Title: Arabidopsis thaliana NUDT6 (Nudix hydrolase 6) [Q9SJC4]

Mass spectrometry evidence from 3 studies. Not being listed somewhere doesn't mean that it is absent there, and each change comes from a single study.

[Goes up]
• leaves of mature rosette of Arabidopsis thaliana | ciaf1-1 mutant vs wild type Col-0 | 1.6x (n=2)
• leaves of 28-day-old Arabidopsis thaliana plants | pNHP1 line vs wild type | 4.2x (n=3)
• leaves of 28-day-old Arabidopsis thaliana plants | pNHP2 line vs wild type | 4.4x (n=3)
• whole Arabidopsis thaliana plants | var1-1 mutant vs wild type, under cold stress at 12 °C | quantified only in var1 cold (n=3)